Title: proB, Glutamate 5-kinase, Zymomonas mobilis

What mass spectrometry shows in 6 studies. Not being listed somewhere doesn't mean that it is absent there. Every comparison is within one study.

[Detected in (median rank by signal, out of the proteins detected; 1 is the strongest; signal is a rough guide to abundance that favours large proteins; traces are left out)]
* cultured cells — #450 of 1500 (6 studies, 370 to 570)

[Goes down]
* sucrose-adapted growth vs glucose growth, in extracellular fraction (culture supernatant) of Zymomonas mobilis ZM4 expressing Caulobacter crescentus glycosyl hydrolase GH3: 1.5x (n=3)
* ammonium-limited shift to N2 fixation (2 h) vs ammonium-replete control at 2 h, in anaerobic minimal-medium cultures of Zymomonas mobilis ZM4 grown on glucose: 1.8x (n=2)
* 6 h vs first sample during ammonium-limited shift to N2 fixation, in anaerobic minimal-medium cultures of Zymomonas mobilis ZM4 grown on glucose: 1.8x (n=3)